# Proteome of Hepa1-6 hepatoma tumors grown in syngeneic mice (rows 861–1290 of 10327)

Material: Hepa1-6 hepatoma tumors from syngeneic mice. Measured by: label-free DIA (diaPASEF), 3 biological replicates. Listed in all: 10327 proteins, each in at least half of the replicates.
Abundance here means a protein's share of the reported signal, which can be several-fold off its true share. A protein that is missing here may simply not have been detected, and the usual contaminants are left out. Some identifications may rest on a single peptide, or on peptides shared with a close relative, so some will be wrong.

gene,protein id,protein name,share (%)
Dpp3,Q99KK7,Dipeptidyl peptidase 3,0.022
Gda,Q9R111,Guanine deaminase,0.022
St13,Q99L47,Hsc70-interacting protein,0.022
Aldh3a1,P47739,"Aldehyde dehydrogenase, dimeric NADP-preferring",0.022
Col4a1,P02463,Collagen alpha-1(IV) chain,0.022
Cog6,Q8R3I3,Conserved oligomeric Golgi complex subunit 6,0.022
Npepps,Q11011,Puromycin-sensitive aminopeptidase,0.022
Cdc42,P60766,Cell division control protein 42 homolog,0.021
Timm8a1,Q9WVA2,Mitochondrial import inner membrane translocase subunit Tim8 A,0.021
Acat1,Q8QZT1,"Acetyl-CoA acetyltransferase, mitochondrial",0.021
Ctps1,P70698,CTP synthase 1,0.021
Mtch2,Q791V5,Mitochondrial carrier homolog 2,0.021
Gng12,Q9DAS9,Guanine nucleotide-binding protein G(I)/G(S)/G(O) subunit gamma-12,0.021
Esyt1,Q3U7R1,Extended synaptotagmin-1,0.021
Acad9,Q8JZN5,"Complex I assembly factor ACAD9, mitochondrial",0.021
Tagln,P37804,Transgelin,0.021
Ndufa9,Q9DC69,"NADH dehydrogenase [ubiquinone] 1 alpha subcomplex subunit 9, mitochondrial",0.021
mt-Nd3,P03899,NADH-ubiquinone oxidoreductase chain 3,0.021
Dnm1l,Q8K1M6,Dynamin-1-like protein,0.021
Casp3,P70677,Caspase-3,0.021
Dynll1,P63168,"Dynein light chain 1, cytoplasmic",0.021
Cdc42bpg,Q80UW5,Serine/threonine-protein kinase MRCK gamma,0.021
Erlin2,Q8BFZ9,Erlin-2,0.021
Hdgfl2,Q3UMU9,Hepatoma-derived growth factor-related protein 2,0.021
Mrc1,Q61830,Macrophage mannose receptor 1,0.021
Actg2,P63268,"Actin, gamma-enteric smooth muscle",0.021
Hsd17b11,Q9EQ06,Estradiol 17-beta-dehydrogenase 11,0.021
Abce1,P61222,ATP-binding cassette sub-family E member 1,0.021
Ttr,P07309,Transthyretin,0.021
Irgm1,Q60766,Immunity-related GTPase family M protein 1,0.021
Snx5,Q9D8U8,Sorting nexin-5,0.021
Cap2,Q9CYT6,Adenylyl cyclase-associated protein 2,0.021
Eif1,P48024,Eukaryotic translation initiation factor 1,0.021
Mogs,Q80UM7,Mannosyl-oligosaccharide glucosidase,0.021
Pcolce,Q61398,Procollagen C-endopeptidase enhancer 1,0.021
Metap2,O08663,Methionine aminopeptidase 2,0.021
Ndrg1,Q62433,Protein NDRG1,0.021
Mmaa,Q8C7H1,"Methylmalonic aciduria type A homolog, mitochondrial",0.021
Por,P37040,NADPH--cytochrome P450 reductase,0.021
Gbp2,Q9Z0E6,Guanylate-binding protein 2,0.021
Ighm,P01872,Immunoglobulin heavy constant mu,0.021
Tm9sf3,Q9ET30,Transmembrane 9 superfamily member 3,0.021
Psmd4,O35226,26S proteasome non-ATPase regulatory subunit 4,0.021
Ndufa2,Q9CQ75,NADH dehydrogenase [ubiquinone] 1 alpha subcomplex subunit 2,0.021
Gstm1,P10649,Glutathione S-transferase Mu 1,0.021
Itgb2,P11835,Integrin beta-2,0.021
Vps26a,P40336,Vacuolar protein sorting-associated protein 26A,0.021
Ndufv1,Q91YT0,"NADH dehydrogenase [ubiquinone] flavoprotein 1, mitochondrial",0.021
Hibadh,Q99L13,"3-hydroxyisobutyrate dehydrogenase, mitochondrial",0.02
Cacybp,Q9CXW3,Calcyclin-binding protein,0.02
Cmpk1,Q9DBP5,UMP-CMP kinase,0.02
P01864,P01864,Ig gamma-2A chain C region secreted form,0.02
Nt5c,Q9JM14,"5'(3')-deoxyribonucleotidase, cytosolic type",0.02
Cpne1,Q8C166,Copine-1,0.02
Vamp8,O70404,Vesicle-associated membrane protein 8,0.02
Acaa1b,Q8VCH0,"3-ketoacyl-CoA thiolase B, peroxisomal",0.02
Ube2k,P61087,Ubiquitin-conjugating enzyme E2 K,0.02
Rtn3,Q9ES97,Reticulon-3,0.02
Arhgef1,Q61210,Rho guanine nucleotide exchange factor 1,0.02
Vav1,P27870,Proto-oncogene vav,0.02
Prkar1a,Q9DBC7,cAMP-dependent protein kinase type I-alpha regulatory subunit,0.02
Copz1,P61924,Coatomer subunit zeta-1,0.02
Copg1,Q9QZE5,Coatomer subunit gamma-1,0.02
Get3,O54984,ATPase GET3,0.02
Asph,Q8BSY0,Aspartyl/asparaginyl beta-hydroxylase,0.02
Tnpo2,Q99LG2,Transportin-2,0.02
Vapa,Q9WV55,Vesicle-associated membrane protein-associated protein A,0.02
Sec22b,O08547,Vesicle-trafficking protein SEC22b,0.02
Tpr,F6ZDS4,Nucleoprotein TPR,0.02
Syngr2,O55101,Synaptogyrin-2,0.02
Nras,P08556,GTPase NRas,0.02
Thy1,P01831,Thy-1 membrane glycoprotein,0.02
Cyrib,Q921M7,CYFIP-related Rac1 interactor B,0.02
Dab2ip,Q3UHC7,Disabled homolog 2-interacting protein,0.02
Cnbp,P53996,CCHC-type zinc finger nucleic acid binding protein,0.02
Psat1,Q99K85,Phosphoserine aminotransferase,0.02
Slc25a4,P48962,ADP/ATP translocase 1,0.02
Eno3,P21550,Beta-enolase,0.02
Elavl2,Q60899,ELAV-like protein 2,0.02
Gfpt1,P47856,Glutamine--fructose-6-phosphate aminotransferase [isomerizing] 1,0.02
Nnt,Q61941,"NAD(P) transhydrogenase, mitochondrial",0.02
Rcc2,Q8BK67,Protein RCC2,0.02
Smarca1,Q6PGB8,SWI/SNF-related matrix-associated actin-dependent regulator of chromatin subfamily A member 1,0.02
Coro1b,Q9WUM3,Coronin-1B,0.02
Rab1b,Q9D1G1,Ras-related protein Rab-1B,0.02
Ranbp2,Q9ERU9,E3 SUMO-protein ligase RanBP2,0.02
Mthfd1,Q922D8,"C-1-tetrahydrofolate synthase, cytoplasmic",0.02
Atp6v0d1,P51863,V-type proton ATPase subunit d 1,0.02
Rps15,P62843,Small ribosomal subunit protein uS19,0.02
Cept1,Q8BGS7,Choline/ethanolaminephosphotransferase 1,0.02
Mug1,P28665,Murinoglobulin-1,0.02
Eml2,Q7TNG5,Echinoderm microtubule-associated protein-like 2,0.02
Ush1c,Q9ES64,Harmonin,0.02
Glrx,Q9QUH0,Glutaredoxin-1,0.019
Lta4h,P24527,Leukotriene A-4 hydrolase,0.019
Gprc5a,Q8BHL4,Retinoic acid-induced protein 3,0.019
Grhpr,Q91Z53,Glyoxylate reductase/hydroxypyruvate reductase,0.019
Itga11,P61622,Integrin alpha-11,0.019
Ddt,O35215,D-dopachrome decarboxylase,0.019
Acot9,Q9R0X4,"Acyl-coenzyme A thioesterase 9, mitochondrial",0.019
Gpd2,Q64521,"Glycerol-3-phosphate dehydrogenase, mitochondrial",0.019
Pon3,Q62087,Serum paraoxonase/lactonase 3,0.019
Atp6v1g2,Q9WTT4,V-type proton ATPase subunit G 2,0.019
Septin11,Q8C1B7,Septin-11,0.019
Abcf1,Q6P542,ATP-binding cassette sub-family F member 1,0.019
Ca3,P16015,Carbonic anhydrase 3,0.019
Kmt2d,Q6PDK2,Histone-lysine N-methyltransferase 2D,0.019
Eif3l,Q8QZY1,Eukaryotic translation initiation factor 3 subunit L,0.019
Fkbp5,Q64378,Peptidyl-prolyl cis-trans isomerase FKBP5,0.019
Sdhc,Q9CZB0,"Succinate dehydrogenase cytochrome b560 subunit, mitochondrial",0.019
Aco1,P28271,Cytoplasmic aconitate hydratase,0.019
Rbbp9,O88851,Serine hydrolase RBBP9,0.019
Ola1,Q9CZ30,Obg-like ATPase 1,0.019
Arf4,P61750,ADP-ribosylation factor 4,0.019
Slc4a1,P04919,Band 3 anion transport protein,0.019
Aldh9a1,Q9JLJ2,4-trimethylaminobutyraldehyde dehydrogenase,0.019
Lamc2,Q61092,Laminin subunit gamma-2,0.019
Eif3i,Q9QZD9,Eukaryotic translation initiation factor 3 subunit I,0.019
Tuba1c,P68373,Tubulin alpha-1C chain,0.019
Rhog,P84096,Rho-related GTP-binding protein RhoG,0.019
Fhl3,Q9R059,Four and a half LIM domains protein 3,0.019
Nucb1,Q02819,Nucleobindin-1,0.019
Ptpa,P58389,Serine/threonine-protein phosphatase 2A activator,0.019
Cpne8,Q9DC53,Copine-8,0.019
Dek,Q7TNV0,Protein DEK,0.019
Psmd14,O35593,26S proteasome non-ATPase regulatory subunit 14,0.019
Atp6v1e1,P50518,V-type proton ATPase subunit E 1,0.019
Park7,Q99LX0,Parkinson disease protein 7 homolog,0.019
Ddah1,Q9CWS0,"N(G),N(G)-dimethylarginine dimethylaminohydrolase 1",0.019
Serpinb1a,Q9D154,Leukocyte elastase inhibitor A,0.019
Eif5b,Q05D44,Eukaryotic translation initiation factor 5B,0.019
Impdh2,P24547,Inosine-5'-monophosphate dehydrogenase 2,0.019
Uqcrb,Q9D855,Cytochrome b-c1 complex subunit 7,0.019
Capn1,O35350,Calpain-1 catalytic subunit,0.019
Ankfy1,Q810B6,Rabankyrin-5,0.019
Cdk1,P11440,Cyclin-dependent kinase 1,0.019
Gnaq,P21279,Guanine nucleotide-binding protein G(q) subunit alpha,0.019
Atxn2l,Q7TQH0,Ataxin-2-like protein,0.018
Parp1,P11103,Poly [ADP-ribose] polymerase 1,0.018
Mgst3,Q9CPU4,"Glutathione S-transferase 3, mitochondrial",0.018
Fen1,P39749,Flap endonuclease 1,0.018
Rps27l,Q6ZWY3,Small ribosomal subunit protein eS27-like,0.018
Serpina1d,Q00897,Alpha-1-antitrypsin 1-4,0.018
Ctbp1,O88712,C-terminal-binding protein 1,0.018
Acsl5,Q8JZR0,Long-chain-fatty-acid--CoA ligase 5,0.018
Sucla2,Q9Z2I9,"Succinate--CoA ligase [ADP-forming] subunit beta, mitochondrial",0.018
Myl1,P05977,"Myosin light chain 1/3, skeletal muscle isoform",0.018
Serpina1c,Q00896,Alpha-1-antitrypsin 1-3,0.018
S100a13,P97352,Protein S100-A13,0.018
Nae1,Q8VBW6,NEDD8-activating enzyme E1 regulatory subunit,0.018
Sec23b,Q9D662,Protein transport protein Sec23B,0.018
Endod1,Q8C522,Endonuclease domain-containing 1 protein,0.018
Actn3,O88990,Alpha-actinin-3,0.018
Ehd3,Q9QXY6,EH domain-containing protein 3,0.018
Dhfr,P00375,Dihydrofolate reductase,0.018
Gsr,P47791,"Glutathione reductase, mitochondrial",0.018
Rtcb,Q99LF4,RNA-splicing ligase RtcB homolog,0.018
Etfdh,Q921G7,"Electron transfer flavoprotein-ubiquinone oxidoreductase, mitochondrial",0.018
Suox,Q8R086,"Sulfite oxidase, mitochondrial",0.018
Pfdn2,O70591,Prefoldin subunit 2,0.018
Ier3ip1,Q9CR20,Immediate early response 3-interacting protein 1,0.018
Bzw1,Q9CQC6,eIF5-mimic protein 2,0.018
Tmx1,Q8VBT0,Thioredoxin-related transmembrane protein 1,0.018
Ssr3,Q9DCF9,Translocon-associated protein subunit gamma,0.018
Uso1,Q9Z1Z0,General vesicular transport factor p115,0.018
C4b,P01029,Complement C4-B,0.018
Rpl21,O09167,Large ribosomal subunit protein eL21,0.018
Tmed5,Q9CXE7,Transmembrane emp24 domain-containing protein 5,0.018
Rida,P52760,2-iminobutanoate/2-iminopropanoate deaminase,0.018
Hcfc1,Q61191,Host cell factor 1,0.018
Washc5,Q8C2E7,WASH complex subunit 5,0.018
Sf3a3,Q9D554,Splicing factor 3A subunit 3,0.018
Tmem109,Q3UBX0,Voltage-gated monoatomic cation channel TMEM109,0.018
Sf1,Q64213,Splicing factor 1,0.018
Ecm1,Q61508,Extracellular matrix protein 1,0.018
Tomm20,Q9DCC8,Mitochondrial import receptor subunit TOM20 homolog,0.018
Glg1,Q61543,Golgi apparatus protein 1,0.018
Lars1,Q8BMJ2,"Leucine--tRNA ligase, cytoplasmic",0.018
Atox1,O08997,Copper transport protein ATOX1,0.018
Capns1,O88456,Calpain small subunit 1,0.018
Matr3,Q8K310,Matrin-3,0.018
Atg7,Q9D906,Ubiquitin-like modifier-activating enzyme ATG7,0.018
Ddx39a,Q8VDW0,ATP-dependent RNA helicase DDX39A,0.018
Rap1b,Q99JI6,Ras-related protein Rap-1b,0.017
Col4a2,P08122,Collagen alpha-2(IV) chain,0.017
Stoml3,Q6PE84,Stomatin-like protein 3,0.017
Nme4,Q9WV84,"Nucleoside diphosphate kinase, mitochondrial",0.017
Mtcl1,Q3UHU5,Microtubule cross-linking factor 1,0.017
Cyfip1,Q7TMB8,Cytoplasmic FMR1-interacting protein 1,0.017
Eral1,Q9CZU4,"GTPase Era, mitochondrial",0.017
Arf6,P62331,ADP-ribosylation factor 6,0.017
Col1a2,Q01149,Collagen alpha-2(I) chain,0.017
Dctn2,Q99KJ8,Dynactin subunit 2,0.017
Ear2,P97425,Eosinophil cationic protein 2,0.017
Serpina3m,Q03734,Serine protease inhibitor A3M,0.017
Pacsin2,Q9WVE8,Protein kinase C and casein kinase substrate in neurons protein 2,0.017
Psap,Q61207,Prosaposin,0.017
Fmnl2,A2APV2,Formin-like protein 2,0.017
Clint1,Q99KN9,Clathrin interactor 1,0.017
Eif3k,Q9DBZ5,Eukaryotic translation initiation factor 3 subunit K,0.017
Fam98b,Q80VD1,Protein FAM98B,0.017
Arl1,P61211,ADP-ribosylation factor-like protein 1,0.017
Aars1,Q8BGQ7,"Alanine--tRNA ligase, cytoplasmic",0.017
Hadh,Q61425,"Hydroxyacyl-coenzyme A dehydrogenase, mitochondrial",0.017
Ero1a,Q8R180,ERO1-like protein alpha,0.017
Idh3g,P70404,"Isocitrate dehydrogenase [NAD] subunit gamma 1, mitochondrial",0.017
H2ac21,Q64522,Histone H2A type 2-B,0.017
Naa15,Q80UM3,"N-alpha-acetyltransferase 15, NatA auxiliary subunit",0.017
Atpaf1,Q811I0,ATP synthase mitochondrial F1 complex assembly factor 1,0.017
Aifm1,Q9Z0X1,"Apoptosis-inducing factor 1, mitochondrial",0.017
Cmas,Q99KK2,N-acylneuraminate cytidylyltransferase,0.017
Psmd2,Q8VDM4,26S proteasome non-ATPase regulatory subunit 2,0.017
Fkbp3,Q62446,Peptidyl-prolyl cis-trans isomerase FKBP3,0.017
Pglyrp1,O88593,Peptidoglycan recognition protein 1,0.017
Rab5b,P61021,Ras-related protein Rab-5B,0.017
Mob1a,Q921Y0,MOB kinase activator 1A,0.017
Padi4,Q9Z183,Protein-arginine deiminase type-4,0.017
Eif3m,Q99JX4,Eukaryotic translation initiation factor 3 subunit M,0.017
Ckap4,Q8BMK4,Cytoskeleton-associated protein 4,0.017
Dnaja1,P63037,DnaJ homolog subfamily A member 1,0.017
Nudt21,Q9CQF3,Cleavage and polyadenylation specificity factor subunit 5,0.017
H2-Ab1,P14483,"H-2 class II histocompatibility antigen, A beta chain",0.017
Atp1b1,P14094,Sodium/potassium-transporting ATPase subunit beta-1,0.017
Aldh7a1,Q9DBF1,Alpha-aminoadipic semialdehyde dehydrogenase,0.017
Hdgf,P51859,Hepatoma-derived growth factor,0.017
Vps4b,P46467,Vacuolar protein sorting-associated protein 4B,0.017
Vasp,P70460,Vasodilator-stimulated phosphoprotein,0.017
Mta2,Q9R190,Metastasis-associated protein MTA2,0.017
FAM120A,Q6A0A9,Constitutive coactivator of PPAR-gamma-like protein 1,0.017
Kit,P05532,Mast/stem cell growth factor receptor Kit,0.017
Macf1,Q9QXZ0,"Microtubule-actin cross-linking factor 1, isoforms 1/2/3/4",0.017
Tjp1,P39447,Tight junction protein 1,0.017
Lum,P51885,Lumican,0.017
Psmb10,O35955,Proteasome subunit beta type-10,0.017
Arl6ip5,Q8R5J9,PRA1 family protein 3,0.017
Actl6a,Q9Z2N8,Actin-like protein 6A,0.017
Prmt5,Q8CIG8,Protein arginine N-methyltransferase 5,0.017
Myl11,P97457,Myosin regulatory light chain 11,0.017
Gck,P52792,Hexokinase-4,0.016
Mcm5,P49718,DNA replication licensing factor MCM5,0.016
Pdcd6,P12815,Programmed cell death protein 6,0.016
Trnt1,Q8K1J6,"CCA tRNA nucleotidyltransferase 1, mitochondrial",0.016
Eif3j2,Q66JS6,Eukaryotic translation initiation factor 3 subunit J-B,0.016
Acaa2,Q8BWT1,"3-ketoacyl-CoA thiolase, mitochondrial",0.016
Tpd52l2,Q9CYZ2,Tumor protein D54,0.016
Ndufs8,Q8K3J1,"NADH dehydrogenase [ubiquinone] iron-sulfur protein 8, mitochondrial",0.016
Psma2,P49722,Proteasome subunit alpha type-2,0.016
Smarca5,Q91ZW3,SWI/SNF-related matrix-associated actin-dependent regulator of chromatin subfamily A member 5,0.016
Ntmt1,Q8R2U4,N-terminal Xaa-Pro-Lys N-methyltransferase 1,0.016
Ngp,O08692,Neutrophilic granule protein,0.016
Atp5pf,P97450,"ATP synthase peripheral stalk subunit F6, mitochondrial",0.016
Dpy30,Q99LT0,Protein dpy-30 homolog,0.016
Fis1,Q9CQ92,Mitochondrial fission 1 protein,0.016
Nomo1,Q6GQT9,BOS complex subunit NOMO1,0.016
Nedd4,P46935,E3 ubiquitin-protein ligase NEDD4,0.016
Slc16a1,P53986,Monocarboxylate transporter 1,0.016
Flii,Q9JJ28,Protein flightless-1 homolog,0.016
Fbln2,P37889,Fibulin-2,0.016
Ndufb5,Q9CQH3,"NADH dehydrogenase [ubiquinone] 1 beta subcomplex subunit 5, mitochondrial",0.016
Casp8,O89110,Caspase-8,0.016
Nudcd1,Q6PIP5,NudC domain-containing protein 1,0.016
Puf60,Q3UEB3,Poly(U)-binding-splicing factor PUF60,0.016
Actg1,P63260,"Actin, cytoplasmic 2",0.016
Fxr1,Q61584,RNA-binding protein FXR1,0.016
Fxr2,Q9WVR4,RNA-binding protein FXR2,0.016
Lamb3,Q61087,Laminin subunit beta-3,0.016
Phlpp2,Q8BXA7,PH domain leucine-rich repeat-containing protein phosphatase 2,0.016
Ap2m1,P84091,AP-2 complex subunit mu,0.016
Hars1,Q61035,"Histidine--tRNA ligase, cytoplasmic",0.016
Bgn,P28653,Biglycan,0.016
Fbn1,Q61554,Fibrillin-1,0.016
Lmcd1,Q8VEE1,LIM and cysteine-rich domains protein 1,0.016
Psmc5,P62196,26S proteasome regulatory subunit 8,0.016
Atad3a,Q925I1,ATPase family AAA domain-containing protein 3A,0.016
Col14a1,Q80X19,Collagen alpha-1(XIV) chain,0.016
Lpcat3,Q91V01,Lysophospholipid acyltransferase 5,0.016
Acbd3,Q8BMP6,Golgi resident protein GCP60,0.016
Tst,P52196,Thiosulfate sulfurtransferase,0.016
Mcm3,P25206,DNA replication licensing factor MCM3,0.016
Actn2,Q9JI91,Alpha-actinin-2,0.016
Gpa33,Q9JKA5,Cell surface A33 antigen,0.016
Rsl1d1,Q8BVY0,Ribosomal L1 domain-containing protein 1,0.016
Pgm1,Q9D0F9,Phosphoglucomutase-1,0.016
C1s1,Q8CG14,Complement C1s-1 subcomponent,0.016
Sacm1l,Q9EP69,Phosphatidylinositol-3-phosphatase SAC1,0.016
Dync1i2,O88487,Cytoplasmic dynein 1 intermediate chain 2,0.016
Mbnl1,Q9JKP5,Muscleblind-like protein 1,0.016
Ipo5,Q8BKC5,Importin-5,0.016
Wdr43,Q6ZQL4,WD repeat-containing protein 43,0.016
Has1,Q61647,Hyaluronan synthase 1,0.016
Lpp,Q8BFW7,Lipoma-preferred partner homolog,0.016
Mcpt4,P21812,Mast cell protease 4,0.016
Ddx1,Q91VR5,ATP-dependent RNA helicase DDX1,0.015
Aoc3,O70423,Amine oxidase [copper-containing] 3,0.015
Vta1,Q9CR26,Vacuolar protein sorting-associated protein VTA1 homolog,0.015
Lgals9,O08573,Galectin-9,0.015
Txndc12,Q9CQU0,Thioredoxin domain-containing protein 12,0.015
Rbm39,Q8VH51,RNA-binding protein 39,0.015
Rbms1,Q91W59,"RNA-binding motif, single-stranded-interacting protein 1",0.015
Ccdc159,Q8C963,Coiled-coil domain-containing protein 159,0.015
Apoa4,P06728,Apolipoprotein A-IV,0.015
H2-DMb1,P35737,"Class II histocompatibility antigen, M beta 1 chain",0.015
Surf4,Q64310,Surfeit locus protein 4,0.015
Cat,P24270,Catalase,0.015
Actbl2,Q8BFZ3,Beta-actin-like protein 2,0.015
Arpc5l,Q9D898,Actin-related protein 2/3 complex subunit 5-like protein,0.015
Ppm1g,Q61074,Protein phosphatase 1G,0.015
Top2a,Q01320,DNA topoisomerase 2-alpha,0.015
Ddx42,Q810A7,ATP-dependent RNA helicase DDX42,0.015
Pdcd10,Q8VE70,Programmed cell death protein 10,0.015
Nln,Q91YP2,"Neurolysin, mitochondrial",0.015
Cenpv,Q9CXS4,Centromere protein V,0.015
Rras,P10833,Ras-related protein R-Ras,0.015
Kpna3,O35344,Importin subunit alpha-4,0.015
Plin3,Q9DBG5,Perilipin-3,0.015
Arl8a,Q8VEH3,ADP-ribosylation factor-like protein 8A,0.015
Cavin1,O54724,Caveolae-associated protein 1,0.015
Mcm6,P97311,DNA replication licensing factor MCM6,0.015
Spag9,Q58A65,C-Jun-amino-terminal kinase-interacting protein 4,0.015
Tbca,P48428,Tubulin-specific chaperone A,0.015
Ehd1,Q9WVK4,EH domain-containing protein 1,0.015
Rsu1,Q01730,Ras suppressor protein 1,0.015
Eif3d,O70194,Eukaryotic translation initiation factor 3 subunit D,0.015
Mcm4,P49717,DNA replication licensing factor MCM4,0.015
Cp,Q61147,Ceruloplasmin,0.015
Scp2,P32020,Sterol carrier protein 2,0.015
Sf3a1,Q8K4Z5,Splicing factor 3A subunit 1,0.015
Aldh18a1,Q9Z110,Delta-1-pyrroline-5-carboxylate synthase,0.015
Lima1,Q9ERG0,LIM domain and actin-binding protein 1,0.015
Rras2,P62071,Ras-related protein R-Ras2,0.015
Ythdf3,Q8BYK6,YTH domain-containing family protein 3,0.015
Ivd,Q9JHI5,"Isovaleryl-CoA dehydrogenase, mitochondrial",0.015
Vtn,P29788,Vitronectin,0.015
Stk24,Q99KH8,Serine/threonine-protein kinase 24,0.015
Glb1,P23780,Beta-galactosidase,0.015
Dnajb1,Q9QYJ3,DnaJ homolog subfamily B member 1,0.015
Vamp3,P63024,Vesicle-associated membrane protein 3,0.015
Dpysl4,O35098,Dihydropyrimidinase-related protein 4,0.015
Sh3gl1,Q62419,Endophilin-A2,0.015
Ube2d3/Ube2d2,P61079,Ubiquitin-conjugating enzyme E2 D3,0.015
Dtymk,P97930,Thymidylate kinase,0.015
Uchl5,Q9WUP7,Ubiquitin carboxyl-terminal hydrolase isozyme L5,0.015
Psmd5,Q8BJY1,26S proteasome non-ATPase regulatory subunit 5,0.015
Zyx,Q62523,Zyxin,0.015
Arfip1,G5E8V9,Arfaptin-1,0.015
Afg3l2,Q8JZQ2,Mitochondrial inner membrane m-AAA protease component AFG3L2,0.015
Pak1,O88643,Serine/threonine-protein kinase PAK 1,0.015
Mcm2,P97310,DNA replication licensing factor MCM2,0.015
Dnajc10,Q9DC23,DnaJ homolog subfamily C member 10,0.015
Tmed2,Q9R0Q3,Transmembrane emp24 domain-containing protein 2,0.015
Cisd1,Q91WS0,CDGSH iron-sulfur domain-containing protein 1,0.015
Aldh1a1,P24549,Aldehyde dehydrogenase 1A1,0.015
Tap2,P36371,Antigen peptide transporter 2,0.015
Ppip5k2,Q6ZQB6,Inositol hexakisphosphate and diphosphoinositol-pentakisphosphate kinase 2,0.015
Ubxn1,Q922Y1,UBX domain-containing protein 1,0.015
Thrb,P37242,Thyroid hormone receptor beta,0.015
Prkag1,O54950,5'-AMP-activated protein kinase subunit gamma-1,0.015
Faf2,Q3TDN2,FAS-associated factor 2,0.015
Ap2s1,P62743,AP-2 complex subunit sigma,0.015
Gna11,P21278,Guanine nucleotide-binding protein subunit alpha-11,0.015
Ptdss2,Q9Z1X2,Phosphatidylserine synthase 2,0.015
Gpx4,O70325,Phospholipid hydroperoxide glutathione peroxidase GPX4,0.015
Ppp3cb,P48453,Serine/threonine-protein phosphatase 2B catalytic subunit beta isoform,0.015
Ndufc2,Q9CQ54,NADH dehydrogenase [ubiquinone] 1 subunit C2,0.014
Pnpt1,Q8K1R3,"Polyribonucleotide nucleotidyltransferase 1, mitochondrial",0.014
Prune1,Q8BIW1,Exopolyphosphatase PRUNE1,0.014
Supt16h,Q920B9,FACT complex subunit SPT16,0.014
Avil,O88398,Advillin,0.014
Lrp1,Q91ZX7,Prolow-density lipoprotein receptor-related protein 1,0.014
Selenbp1,P17563,Methanethiol oxidase,0.014
Maoa,Q64133,Amine oxidase [flavin-containing] A,0.014
Nckap1,P28660,Nck-associated protein 1,0.014
Ide,Q9JHR7,Insulin-degrading enzyme,0.014
Gstm2,P15626,Glutathione S-transferase Mu 2,0.014
Kpna2,P52293,Importin subunit alpha-1,0.014
Nploc4,P60670,Nuclear protein localization protein 4 homolog,0.014
Iigp1,Q9QZ85,Interferon-inducible GTPase 1,0.014
Ndufa8,Q9DCJ5,NADH dehydrogenase [ubiquinone] 1 alpha subcomplex subunit 8,0.014
Flot1,O08917,Flotillin-1,0.014
Lgals3bp,Q07797,Galectin-3-binding protein,0.014
Nampt,Q99KQ4,Nicotinamide phosphoribosyltransferase,0.014
Dazap1,Q9JII5,DAZ-associated protein 1,0.014
Ubqln1,Q8R317,Ubiquilin-1,0.014
Mtatp8,P03930,ATP synthase F(0) complex subunit 8,0.014
Pgm2,Q7TSV4,Phosphopentomutase,0.014
Snx9,Q91VH2,Sorting nexin-9,0.014
Bri3bp,Q8BXV2,BRI3-binding protein,0.014
Slc25a10,Q9QZD8,Mitochondrial dicarboxylate carrier,0.014
Myo18a,Q9JMH9,Unconventional myosin-XVIIIa,0.014
Umps,P13439,Uridine 5'-monophosphate synthase,0.014
Ssrp1,Q08943,FACT complex subunit SSRP1,0.014
Csnk2b,P67871,Casein kinase II subunit beta,0.014
Eif2a,Q8BJW6,Eukaryotic translation initiation factor 2A,0.014
Mtx1,P47802,Metaxin-1,0.014
Tcerg1,Q8CGF7,Transcription elongation regulator 1,0.014
Rcc1,Q8VE37,Regulator of chromosome condensation,0.014
Mars1,Q68FL6,"Methionine--tRNA ligase, cytoplasmic",0.014
Nit2,Q9JHW2,Omega-amidase NIT2,0.014
Clic4,Q9QYB1,Chloride intracellular channel protein 4,0.014
Pfas,Q5SUR0,Phosphoribosylformylglycinamidine synthase,0.014
Ermp1,Q3UVK0,Endoplasmic reticulum metallopeptidase 1,0.014
Stx7,O70439,Syntaxin-7,0.014
Pmpca,Q9DC61,Mitochondrial-processing peptidase subunit alpha,0.014
Wnk1,P83741,Serine/threonine-protein kinase WNK1,0.014
Cd2ap,Q9JLQ0,CD2-associated protein,0.014
Sae1,Q9R1T2,SUMO-activating enzyme subunit 1,0.014
Xpo1,Q6P5F9,Exportin-1,0.014
Ptprc,P06800,Receptor-type tyrosine-protein phosphatase C,0.014
Mydgf,Q9CPT4,Myeloid-derived growth factor,0.014
Septin2,P42208,Septin-2,0.014
Map4,P27546,Microtubule-associated protein 4,0.014
Ralb,Q9JIW9,Ras-related protein Ral-B,0.014
Atp1b3,P97370,Sodium/potassium-transporting ATPase subunit beta-3,0.014
Aimp2,Q8R010,Aminoacyl tRNA synthase complex-interacting multifunctional protein 2,0.014
Ptcd3,Q14C51,Small ribosomal subunit protein mS39,0.014
Lypla1,P97823,Acyl-protein thioesterase 1,0.014
Sec63,Q8VHE0,Translocation protein SEC63 homolog,0.014
Ccar1,Q8CH18,Cell division cycle and apoptosis regulator protein 1,0.014
Spcs3,Q6ZWQ7,Signal peptidase complex subunit 3,0.014
Eef1e1,Q9D1M4,Eukaryotic translation elongation factor 1 epsilon-1,0.014
Fkbp10,Q61576,Peptidyl-prolyl cis-trans isomerase FKBP10,0.014
Gart,Q64737,Trifunctional purine biosynthetic protein adenosine-3,0.014
Rpl38,Q9JJI8,Large ribosomal subunit protein eL38,0.014
Gorasp2,Q99JX3,Golgi reassembly-stacking protein 2,0.014
Wars2,Q9CYK1,"Tryptophan--tRNA ligase, mitochondrial",0.014
Csnk2a1,Q60737,Casein kinase II subunit alpha,0.014
Acot1,O55137,Acyl-coenzyme A thioesterase 1,0.014
Tor1aip1,Q921T2,Torsin-1A-interacting protein 1,0.014
Upf1,Q9EPU0,Regulator of nonsense transcripts 1,0.014
Crmp1,P97427,Dihydropyrimidinase-related protein 1,0.014